# Bptf Bromodomain PHD finger transcription factor in Rattus norvegicus [A0A0G2K7N8]

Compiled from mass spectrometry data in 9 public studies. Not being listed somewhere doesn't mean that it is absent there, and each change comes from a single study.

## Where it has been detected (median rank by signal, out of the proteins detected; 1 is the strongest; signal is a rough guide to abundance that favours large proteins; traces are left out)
* R28 cells  no. 1200 of 4200 (1 study)
* urine  no. 1000 of 1900 (1 study)
* heart primordium  no. 2100 of 7200 (1 study)
* primitive heart tube  no. 2900 of 7100 (1 study)
* astrocytes  no. 2400 of 3700 (1 study)
* thymus  no. 2500 of 3800 (1 study)
* neurointermediate lobe of pituitary  no. 3700 of 7400 (2 studies, 3300 to 4000)
* INS-1E cells  no. 4400 of 10000 (1 study)
* spermatocytes  no. 3000 of 4300 (1 study)

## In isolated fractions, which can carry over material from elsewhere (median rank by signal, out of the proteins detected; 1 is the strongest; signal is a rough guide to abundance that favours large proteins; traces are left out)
* INS-1E cells, membranes  no. 2100 of 9300 (1 study)

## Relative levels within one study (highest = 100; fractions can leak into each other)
* fractions of INS-1E cells: membranes 100, nucleus 63, whole 33, cytoplasm 8

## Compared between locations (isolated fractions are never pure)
* Rattus norvegicus INS-1E cells; cytoplasm vs total lysate: 5.8-fold lower (n=3)
* Rattus norvegicus INS-1E cells; membrane fraction vs total lysate: 2.5-fold higher (n=3)
* Rattus norvegicus INS-1E cells; nucleus vs total lysate: 1.8-fold higher (n=3)